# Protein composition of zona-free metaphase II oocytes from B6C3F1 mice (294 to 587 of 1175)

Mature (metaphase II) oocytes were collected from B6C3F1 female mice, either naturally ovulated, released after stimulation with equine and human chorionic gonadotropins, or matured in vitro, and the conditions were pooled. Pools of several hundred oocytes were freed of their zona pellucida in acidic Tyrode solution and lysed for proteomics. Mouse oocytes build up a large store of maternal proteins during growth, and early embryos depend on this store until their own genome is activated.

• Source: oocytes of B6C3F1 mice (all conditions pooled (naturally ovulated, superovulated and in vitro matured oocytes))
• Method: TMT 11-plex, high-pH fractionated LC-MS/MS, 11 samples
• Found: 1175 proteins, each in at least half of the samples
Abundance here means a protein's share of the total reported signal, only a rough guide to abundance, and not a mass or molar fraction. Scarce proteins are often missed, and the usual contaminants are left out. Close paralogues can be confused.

• Clathrin light chain B (Cltb) | 800 ppm
• Pre-mRNA 3'-end-processing factor FIP1 (Fip1l1) | 800 ppm
• Immunoglobulin-binding protein 1 (Igbp1) | 800 ppm
• Electron transfer flavoprotein subunit alpha, mitochondrial (Etfa) | 790 ppm
• c-Myc-binding protein (Mycbp) | 790 ppm
• Transforming acidic coiled-coil-containing protein 2 (Tacc2) | 790 ppm
• Cytochrome c, somatic (Cycs) | 790 ppm
• Gamma-glutamylcyclotransferase (Ggct) | 790 ppm
• Charged multivesicular body protein 1a (Chmp1a) | 790 ppm
• Pyruvate dehydrogenase E1 component subunit beta, mitochondrial (Pdhb) | 780 ppm
• Glutamine--tRNA ligase (Qars1) | 780 ppm
• Nucleoprotein TPR (Tpr) | 780 ppm
• Single-stranded DNA-binding protein, mitochondrial (Ssbp1) | 780 ppm
• Protein CDV3 (Cdv3) | 780 ppm
• Small ribosomal subunit protein uS19 (Rps15/Ccar1) | 780 ppm
• Coronin-1C (Coro1c) | 780 ppm
• Ubiquitin-conjugating enzyme E2 D3 (Ube2d3/Ube2d2) | 770 ppm
• Cytochrome b-c1 complex subunit 1, mitochondrial (Uqcrc1) | 770 ppm
• Small ribosomal subunit protein eS12 (Rps12) | 770 ppm
• Large ribosomal subunit protein uL11 (Rpl12) | 770 ppm
• Heterogeneous nuclear ribonucleoprotein A1 (Hnrnpa1) | 770 ppm
• Eukaryotic translation initiation factor 3 subunit A (Eif3a) | 770 ppm
• Arginine--tRNA ligase, cytoplasmic (Rars1) | 770 ppm
• Thymosin beta-10 (Tmsb10) | 760 ppm
• DNA replication licensing factor MCM3 (Mcm3) | 760 ppm
• Ran-specific GTPase-activating protein (Ranbp1) | 760 ppm
• Cold shock domain-containing protein E1 (Csde1) | 760 ppm
• NACHT, LRR and PYD domains-containing protein 9B (Nlrp9b) | 760 ppm
• Tumor protein D54 (Tpd52l2) | 750 ppm
• Transcription factor BTF3 homolog 4 (Btf3l4) | 750 ppm
• Aflatoxin B1 aldehyde reductase member 2 (Akr7a2) | 750 ppm
• DNA damage-binding protein 1 (Ddb1) | 750 ppm
• Guanine deaminase (Gda) | 740 ppm
• Heterogeneous nuclear ribonucleoprotein K (Hnrnpk) | 740 ppm
• Elongation factor 1-gamma (Eef1g) | 740 ppm
• Non-POU domain-containing octamer-binding protein (Nono) | 740 ppm
• Probable ATP-dependent RNA helicase DDX5 (Ddx5) | 740 ppm
• Ataxin-2-like protein (Atxn2l) | 730 ppm
• Aminoacyl tRNA synthase complex-interacting multifunctional protein 1 (Aimp1) | 730 ppm
• Non-selective voltage-gated ion channel VDAC2 (Vdac2) | 730 ppm
• Methylmalonate-semialdehyde/malonate-semialdehyde dehydrogenase [acylating], mitochondrial (Aldh6a1) | 730 ppm
• Peroxisomal acyl-coenzyme A oxidase 3 (Acox3) | 730 ppm
• Vesicle-associated membrane protein-associated protein A (Vapa) | 730 ppm
• Large ribosomal subunit protein uL30 (Rpl7) | 730 ppm
• Histone H1.8 (H1.8) | 720 ppm
• 26S proteasome non-ATPase regulatory subunit 9 (Psmd9) | 720 ppm
• Exopolyphosphatase PRUNE1 (Prune1) | 720 ppm
• Adenosine 5'-monophosphoramidase HINT1 (Hint1) | 720 ppm
• Golgin subfamily A member 2 (Golga2) | 710 ppm
• Ski oncogene (Ski) | 700 ppm
• Mitogen-activated protein kinase 1 (Mapk1) | 700 ppm
• Kinesin-like protein KIFC1 (Kifc1) | 700 ppm
• Embryonic polyadenylate-binding protein 2 (Pabpn1l) | 700 ppm
• ATPase GET3 (Get3) | 700 ppm
• Heterogeneous nuclear ribonucleoprotein Q (Syncrip) | 690 ppm
• 26S proteasome regulatory subunit 4 (Psmc1) | 680 ppm
• DnaJ homolog subfamily C member 3 (Dnajc3) | 680 ppm
• Phospholipase A-2-activating protein (Plaa) | 680 ppm
• Profilin-2 (Pfn2) | 670 ppm
• Coiled-coil and C2 domain-containing protein 1B (Cc2d1b) | 670 ppm
• TOM1-like protein 2 (Tom1l2) | 670 ppm
• Peptidyl-prolyl cis-trans isomerase FKBP4 (Fkbp4) | 670 ppm
• Glycerol-3-phosphate phosphatase (Pgp) | 670 ppm
• CTP synthase 1 (Ctps1) | 670 ppm
• Cyclin-dependent kinase 5 (Cdk5) | 670 ppm
• Small ribosomal subunit protein eS7 (Rps7) | 670 ppm
• V-type proton ATPase subunit B, brain isoform (Atp6v1b2) | 670 ppm
• Ubiquitin-like modifier-activating enzyme 6 (Uba6) | 660 ppm
• Small ribosomal subunit protein uS5 (Rps2) | 660 ppm
• ATP synthase F(1) complex subunit delta, mitochondrial (Atp5f1d) | 660 ppm
• Proteasome adapter and scaffold protein ECM29 (Ecpas) | 650 ppm
• Oocyte-specific homeobox protein 5 (Obox5) | 650 ppm
• Thioredoxin-like protein 1 (Txnl1) | 650 ppm
• Regulator of microtubule dynamics protein 3 (Rmdn3) | 650 ppm
• Tissue-type plasminogen activator (Plat) | 650 ppm
• 6-phosphogluconolactonase (Pgls) | 650 ppm
• Protein PRRC2C (Prrc2c) | 640 ppm
• Ubiquitin carboxyl-terminal hydrolase 5 (Usp5) | 640 ppm
• Spliceosome associated factor 3, U4/U6 recycling protein (Sart3) | 640 ppm
• Translationally-controlled tumor protein (Tpt1) | 640 ppm
• Mesencephalic astrocyte-derived neurotrophic factor (Manf) | 630 ppm
• S-methyl-5'-thioadenosine phosphorylase (Mtap) | 630 ppm
• Large ribosomal subunit protein uL2 (Rpl8) | 630 ppm
• GMP synthase [glutamine-hydrolyzing] (Gmps) | 630 ppm
• Nucleolar and coiled-body phosphoprotein 1 (Nolc1) | 630 ppm
• Myeloperoxidase (Mpo) | 630 ppm
• Syntaxin-17 (Stx17) | 630 ppm
• Propionyl-CoA carboxylase alpha chain, mitochondrial (Pcca) | 620 ppm
• Peroxisomal membrane protein PEX14 (Pex14) | 620 ppm
• Large ribosomal subunit protein uL16 (Rpl10/Rpl10l) | 620 ppm
• Coatomer subunit alpha (Copa) | 620 ppm
• Transcription intermediary factor 1-beta (Trim28) | 620 ppm
• DnaJ homolog subfamily B member 11 (Dnajb11) | 620 ppm
• 26S proteasome regulatory subunit 6A (Psmc3) | 620 ppm
• Ferritin (E330017A01Rik) | 620 ppm
• Calcium uptake protein 1, mitochondrial (Micu1) | 610 ppm
• ATP synthase F(0) complex subunit f, mitochondrial (Atp5mf) | 610 ppm
• Fumarate hydratase, mitochondrial (Fh) | 610 ppm
• Small ribosomal subunit protein eS28 (Rps28) | 610 ppm
• Poly(U)-binding-splicing factor PUF60 (Puf60) | 610 ppm
• DDB1- and CUL4-associated factor 8 (Dcaf8) | 610 ppm
• Tubulin alpha-4A chain (Tuba4a) | 610 ppm
• Mitochondrial import receptor subunit TOM70 (Tomm70) | 600 ppm
• Glyoxalase domain-containing protein 4 (Glod4) | 600 ppm
• Thioredoxin-dependent peroxide reductase, mitochondrial (Prdx3) | 600 ppm
• Jupiter microtubule associated homolog 2 (Jpt2) | 600 ppm
• Probable RNA polymerase II nuclear localization protein SLC7A6OS (Slc7a6os) | 600 ppm
• Small ribosomal subunit protein uS10 (Rps20) | 600 ppm
• LYR motif-containing protein 4 (Lyrm4) | 590 ppm
• V-type proton ATPase catalytic subunit A (Atp6v1a) | 590 ppm
• 3-hydroxyisobutyrate dehydrogenase, mitochondrial (Hibadh) | 590 ppm
• Cullin-4B (Cul4b) | 590 ppm
• Zinc finger protein-like 1 (Zfpl1) | 590 ppm
• Eukaryotic translation initiation factor 4B (Eif4b) | 590 ppm
• Sorting nexin-12 (Snx12) | 580 ppm
• Formin-like protein 3 (Fmnl3) | 580 ppm
• DnaJ homolog subfamily A member 4 (Dnaja4) | 580 ppm
• NADP-dependent malic enzyme (Me1) | 580 ppm
• Swi5-dependent recombination DNA repair protein 1 homolog (Sfr1) | 580 ppm
• Cytochrome b-c1 complex subunit 6, mitochondrial (Uqcrh) | 580 ppm
• Prefoldin subunit 6 (Pfdn6) | 580 ppm
• Sodium/potassium-transporting ATPase subunit alpha-1 (Atp1a1) | 570 ppm
• Zinc finger CCCH domain-containing protein 6 (Zc3h6) | 570 ppm
• Vacuolar protein sorting-associated protein 4A (Vps4a) | 570 ppm
• Small ribosomal subunit protein eS21 (Rps21) | 570 ppm
• Prostaglandin E synthase 3 (Ptges3) | 570 ppm
• Protein DDI1 homolog 2 (Ddi2) | 570 ppm
• Peptidyl-prolyl cis-trans isomerase F, mitochondrial (Ppif) | 570 ppm
• Intersectin-2 (Itsn2) | 570 ppm
• Small ribosomal subunit protein eS27-like (Rps27l/Rps27) | 570 ppm
• Alpha-2-macroglobulin receptor-associated protein (Lrpap1) | 560 ppm
• Centromere protein H (Cenph) | 560 ppm
• Acidic leucine-rich nuclear phosphoprotein 32 family member B (Anp32b) | 560 ppm
• Inositol-3-phosphate synthase 1 (Isyna1) | 560 ppm
• TP53-binding protein 1 (Tp53bp1) | 560 ppm
• LIM domain only 7 (Lmo7) | 560 ppm
• Platelet-activating factor acetylhydrolase IB subunit alpha1 (Pafah1b3) | 560 ppm
• Kinesin-like protein KIF14 (Kif14) | 550 ppm
• Mitochondrial disaggregase (Clpb) | 550 ppm
• Disks large-associated protein 4 (Dlgap4) | 550 ppm
• Large ribosomal subunit protein eL28 (Rpl28) | 550 ppm
• Coiled-coil domain-containing protein 6 (Ccdc6) | 550 ppm
• Tubulin beta-2A chain (Tubb2a) | 550 ppm
• E3 ubiquitin-protein ligase MARCHF5 (Marchf5) | 550 ppm
• NACHT, LRR and PYD domains-containing protein 9A (Nlrp9a) | 550 ppm
• Eukaryotic translation initiation factor 2 subunit 2 (Eif2s2) | 540 ppm
• AH receptor-interacting protein (Aip) | 540 ppm
• Coiled-coil domain-containing protein 117 (Ccdc117) | 540 ppm
• V-type proton ATPase subunit G 1 (Atp6v1g1) | 540 ppm
• Histone H2A type 2-A (Hist2h2aa1/H2ac20/H2aj/…) | 540 ppm
• Male-enhanced antigen 1 (Mea1) | 540 ppm
• Choline dehydrogenase, mitochondrial (Chdh) | 540 ppm
• COP9 signalosome complex subunit 3 (Cops3) | 530 ppm
• Large ribosomal subunit protein eL43 (Rpl37a) | 530 ppm
• Nucleoside diphosphate kinase B (Nme2/Nme1) | 530 ppm
• Trifunctional enzyme subunit beta, mitochondrial (Hadhb) | 530 ppm
• Rhophilin-2 (Rhpn2) | 530 ppm
• Charged multivesicular body protein 2b (Chmp2b) | 530 ppm
• COP9 signalosome complex subunit 5 (Cops5) | 520 ppm
• Large ribosomal subunit protein eL24 (Rpl24) | 520 ppm
• Calcium/calmodulin-dependent protein kinase type II subunit gamma (Camk2g/Camk2b) | 520 ppm
• Plectin (Plec) | 520 ppm
• Unconventional myosin-Vb (Myo5b) | 520 ppm
• ATP-dependent 6-phosphofructokinase, liver type (Pfkl) | 520 ppm
• Coronin-1B (Coro1b) | 520 ppm
• Protein FAM3C (Fam3c) | 520 ppm
• Small ribosomal subunit protein eS6 (Rps6) | 520 ppm
• Zona pellucida sperm-binding protein 1 (Zp1) | 520 ppm
• 26S proteasome regulatory subunit 10B (Psmc6) | 510 ppm
• Elongation factor Tu, mitochondrial (Tufm) | 510 ppm
• Alpha-soluble NSF attachment protein (Napa) | 510 ppm
• Heterogeneous nuclear ribonucleoproteins A2/B1 (Hnrnpa2b1) | 510 ppm
• Pre-mRNA-processing factor 6 (Prpf6) | 510 ppm
• Small ribosomal subunit protein uS11 (Rps14) | 510 ppm
• Mitochondrial intermembrane space import and assembly protein 40 (AU015836) | 510 ppm
• Regucalcin (Rgn) | 510 ppm
• 26S proteasome non-ATPase regulatory subunit 5 (Psmd5) | 510 ppm
• Dolichyl-diphosphooligosaccharide--protein glycosyltransferase subunit 1 (Rpn1) | 500 ppm
• Citron Rho-interacting kinase (Cit) | 500 ppm
• Delta-1-pyrroline-5-carboxylate dehydrogenase, mitochondrial (Aldh4a1) | 500 ppm
• Small glutamine-rich tetratricopeptide repeat-containing protein alpha (Sgta) | 500 ppm
• ATP synthase F(1) complex subunit gamma, mitochondrial (Atp5f1c) | 500 ppm
• Eukaryotic translation initiation factor 5 (Eif5) | 490 ppm
• Oog4 protein (Oog4) | 490 ppm
• Histone-binding protein RBBP7 (Rbbp7) | 490 ppm
• InaD-like protein (Patj) | 490 ppm
• Peptidyl-prolyl cis-trans isomerase FKBP1A (Fkbp1a) | 490 ppm
• NSFL1 cofactor p47 (Nsfl1c) | 490 ppm
• RuvB-like 2 (Ruvbl2) | 490 ppm
• ADP/ATP translocase 4 (Slc25a31) | 480 ppm
• Cold-inducible RNA-binding protein (Cirbp) | 480 ppm
• TBC1 domain family member 15 (Tbc1d15) | 480 ppm
• Cytosolic iron-sulfur assembly component 2B (Ciao2b) | 480 ppm
• Ribosome maturation protein SBDS (Sbds) | 480 ppm
• Akirin-2 (Akirin2) | 480 ppm
• Ribulose-phosphate 3-epimerase (Rpe) | 480 ppm
• Small ribosomal subunit protein eS4 (Rps4x) | 480 ppm
• Glutamate dehydrogenase 1, mitochondrial (Glud1) | 480 ppm
• RNA binding motif protein, X-linked-like-1 (Rbmxl1/Rbmx) | 470 ppm
• Elongation factor 1-beta (Eef1b) | 470 ppm
• Large ribosomal subunit protein eL31 (Rpl31) | 470 ppm
• Tether containing UBX domain for GLUT4 (Aspscr1) | 470 ppm
• Receptor expression-enhancing protein 2 (Reep2) | 470 ppm
• Large ribosomal subunit protein uL24 (Rpl26/Ralgapa2) | 470 ppm
• Tetratricopeptide repeat protein 9C (Ttc9c) | 470 ppm
• Zinc finger protein ZPR1 (Zpr1) | 470 ppm
• Poly(rC)-binding protein 2 (Pcbp2) | 460 ppm
• Nuclear transcription factor, X-box binding-like 1 (Nfxl1) | 460 ppm
• Elongation factor 1-delta (Eef1d) | 460 ppm
• Pericentriolar material 1 protein (Pcm1) | 460 ppm
• Protein FAM151A (Fam151a) | 460 ppm
• Elongin-B (Elobl) | 460 ppm
• Protein regulator of cytokinesis 1 (Prc1) | 460 ppm
• Dehydrogenase/reductase SDR family member 1 (Dhrs1) | 450 ppm
• Spectrin alpha chain, non-erythrocytic 1 (Sptan1) | 450 ppm
• U6 snRNA-associated Sm-like protein LSm7 (Lsm7) | 450 ppm
• Cysteine desulfurase (Nfs1) | 450 ppm
• Endoplasmic reticulum resident protein 44 (Erp44) | 450 ppm
• Far upstream element-binding protein 1 (Fubp1) | 450 ppm
• Platelet-activating factor acetylhydrolase IB subunit beta (Pafah1b1) | 440 ppm
• RNA-binding protein FXR1 (Fxr1) | 440 ppm
• RuvB-like 1 (Ruvbl1) | 440 ppm
• Mitochondrial proton/calcium exchanger protein (Letm1) | 440 ppm
• Symplekin (Sympk) | 440 ppm
• SUMO-activating enzyme subunit 2 (Uba2) | 440 ppm
• Cysteine and histidine-rich domain-containing protein 1 (Chordc1) | 440 ppm
• U6 snRNA-associated Sm-like protein LSm3 (Lsm3) | 430 ppm
• Small ribosomal subunit protein uS2 (Rpsa) | 430 ppm
• A-kinase anchor protein 1, mitochondrial (Akap1) | 430 ppm
• Transcription elongation factor A protein 1 (Tcea1) | 430 ppm
• Kinesin-like protein KIF23 (Kif23) | 430 ppm
• Ubiquilin-1 (Ubqln1) | 430 ppm
• Phospholipase D1 (Pld1) | 430 ppm
• Actin-related protein 2/3 complex subunit 5-like protein (Arpc5l) | 430 ppm
• Enoyl-CoA hydratase domain-containing protein 3, mitochondrial (Echdc3) | 430 ppm
• A-kinase anchor protein 12 (Akap12) | 430 ppm
• Histidine--tRNA ligase, cytoplasmic (Hars1) | 420 ppm
• CXXC motif containing zinc binding protein (Czib) | 420 ppm
• Dual specificity protein kinase TTK (Ttk) | 420 ppm
• Ubiquitin-fold modifier-conjugating enzyme 1 (Ufc1) | 420 ppm
• Cytochrome c oxidase assembly factor 6 homolog (Coa6) | 420 ppm
• Deleted in azoospermia-like (Dazl) | 420 ppm
• Protein NATD1 (Natd1) | 420 ppm
• Talin-2 (Tln2) | 420 ppm
• Small ribosomal subunit protein uS13 (Rps18) | 420 ppm
• Ras-related protein Rab-5C (Rab5c/Diras2/Diras1) | 420 ppm
• Low molecular weight phosphotyrosine protein phosphatase (Acp1) | 420 ppm
• Vesicle-associated membrane protein 3 (Vamp3) | 420 ppm
• NAD-dependent malic enzyme, mitochondrial (Me2/Me3) | 420 ppm
• NADH-ubiquinone oxidoreductase 75 kDa subunit, mitochondrial (Ndufs1) | 420 ppm
• Cx9C motif-containing protein 4 (Cmc4) | 420 ppm
• Eukaryotic translation initiation factor 2 subunit 1 (Eif2s1) | 410 ppm
• Prosaposin (Psap) | 410 ppm
• E3 ubiquitin-protein ligase Rnf220 (Rnf220) | 410 ppm
• Importin-5 (Ipo5) | 410 ppm
• Large ribosomal subunit protein uL18 (Rpl5) | 410 ppm
• 14-3-3 protein beta/alpha (Ywhab) | 410 ppm
• Leucine-rich repeat flightless-interacting protein 2 (Lrrfip2) | 410 ppm
• Proteasome subunit alpha type-2 (Psma2) | 410 ppm
• Serine--tRNA ligase, cytoplasmic (Sars1) | 410 ppm
• Histone deacetylase complex subunit SAP30 (Sap30) | 410 ppm
• Prefoldin subunit 2 (Pfdn2) | 410 ppm
• Heterogeneous nuclear ribonucleoproteins C1/C2 (Hnrnpc) | 410 ppm
• 182 kDa tankyrase-1-binding protein (Tnks1bp1) | 410 ppm
• Stathmin (Stmn1) | 400 ppm
• Cysteine dioxygenase type 1 (Cdo1) | 400 ppm
• NADH dehydrogenase [ubiquinone] 1 beta subcomplex subunit 10 (Ndufb10) | 400 ppm
• Neuron-specific calcium-binding protein hippocalcin (Hpca/Hpcal1/Ncald) | 400 ppm
• Adapter molecule crk (Crk) | 400 ppm
• Kinesin-like protein KIF2C (Kif2c) | 400 ppm
• Sorting nexin-3 (Snx3) | 400 ppm
• Large ribosomal subunit protein eL19 (Rpl19) | 400 ppm
• Tyrosine-protein phosphatase non-receptor type 11 (Ptpn11) | 400 ppm
• Extended synaptotagmin-1 (Esyt1) | 400 ppm
• Centromere-associated protein E (Cenpe) | 400 ppm
• Plexin-B2 (Plxnb2) | 400 ppm
• Golgin B1 (Golgb1) | 390 ppm
• Large proline-rich protein BAG6 (Bag6) | 390 ppm
• 6-phosphogluconate dehydrogenase, decarboxylating (Pgd) | 390 ppm
• Cytoplasmic dynein 1 intermediate chain 2 (Dync1i2) | 390 ppm
• Large ribosomal subunit protein uL10 (Rplp0) | 390 ppm
• 2-amino-3-ketobutyrate coenzyme A ligase, mitochondrial (Gcat) | 390 ppm
• Tropomodulin-3 (Tmod3) | 390 ppm
• Peroxiredoxin-5, mitochondrial (Prdx5) | 390 ppm
• Glucose-6-phosphate isomerase (Gpi) | 390 ppm
• Chloride intracellular channel protein 4 (Clic4) | 390 ppm
• Thioredoxin reductase 1, cytoplasmic (Txnrd1) | 390 ppm
• MTOR-associated protein MEAK7 (Meak7) | 390 ppm
• Holocytochrome c-type synthase (Hccs) | 390 ppm
• TRAF-type zinc finger domain-containing protein 1 (Trafd1) | 390 ppm
• Bridging integrator 2 (Bin2) | 390 ppm
• Eukaryotic translation initiation factor 4 gamma 1 (Eif4g1) | 390 ppm
• F-actin-capping protein subunit alpha-2 (Capza2) | 380 ppm
• Nascent polypeptide-associated complex subunit alpha, muscle-specific form (Naca) | 380 ppm